# BcDNA:RE33866 (ATP synthase F1 subunit epsilon) in Drosophila melanogaster

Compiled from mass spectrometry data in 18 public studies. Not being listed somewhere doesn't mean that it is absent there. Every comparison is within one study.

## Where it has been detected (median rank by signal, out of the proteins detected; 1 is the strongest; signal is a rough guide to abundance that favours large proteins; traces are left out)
prepupa; rank 220 of 6900 (1 study)
flight muscle; rank 160 of 2200 (1 study)
larva; rank 300 of 5100 (2 studies, 210 to 390)
testis; rank 530 of 5700 (1 study)
S2 cells (Drosophila melanogaster with Cricket paralysis virus); rank 310 of 1400 (1 study)
S2 cells; rank 330 of 1400 (1 study)
head; rank 1100 of 5300 (3 studies, 280 to 2300)
embryo; rank 600 of 1600 (1 study)
female reproductive tract; rank 880 of 1700 (1 study)
male accessory gland; rank 1100 of 1600 (1 study)
whole body; rank 2700 of 4300 (2 studies, 750 to 4600)
S2R+ cells; rank 2800 of 4200 (1 study)

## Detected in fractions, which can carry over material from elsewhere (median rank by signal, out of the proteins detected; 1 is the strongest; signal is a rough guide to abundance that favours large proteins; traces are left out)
L2-4 cells, membranes; rank 240 of 3900 (1 study)
brain, mitochondria; rank 290 of 2000 (1 study)
Kc167 cells, nucleus; rank 490 of 3600 (1 study)
L2-4 cells, cytoplasm; rank 640 of 3300 (1 study)
L2-4 cells, soluble nuclear extract; rank 830 of 3800 (1 study)

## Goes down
P. entomophila infection (16 h) vs uninfected [dissected guts of adult female Drosophila melanogaster]: 1.6x (n=5)

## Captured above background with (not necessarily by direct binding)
Golgi Mgat2-TurboID vs lacZ without TurboID [NeutrAvidin pull-downs of biotinylated proteins from fat body of non-ablated Drosophila melanogaster larvae, sampled at the 6 h time point]: quantified only in Golgi Mgat2-TurboID (n=3)

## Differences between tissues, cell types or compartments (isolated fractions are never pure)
jump muscle vs flight muscle [Drosophila melanogaster]: 1.3x lower (n=2)